== Xenopus tropicalis rplp0 60S acidic ribosomal protein P0 [Q6P8D0] ==

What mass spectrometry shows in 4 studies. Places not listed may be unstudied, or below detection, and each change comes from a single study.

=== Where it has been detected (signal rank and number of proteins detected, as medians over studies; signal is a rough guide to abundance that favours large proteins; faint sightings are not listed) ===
  embryo; no. 96 of 1900 (1 study)
  toe tip; no. 110 of 2300 (1 study)
  back skin; no. 120 of 2100 (1 study)
  toe tip with claw; no. 130 of 2100 (1 study)

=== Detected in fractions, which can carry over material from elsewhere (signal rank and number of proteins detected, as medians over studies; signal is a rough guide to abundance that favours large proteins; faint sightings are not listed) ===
  skin, stratum corneum; no. 160 of 1200 (1 study)

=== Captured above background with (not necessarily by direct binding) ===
  anti-HA immunoprecipitates from stage 8 Xenopus tropicalis embryos | HA-E2f1 pull-down vs control pull-down | 3.8× (n=2)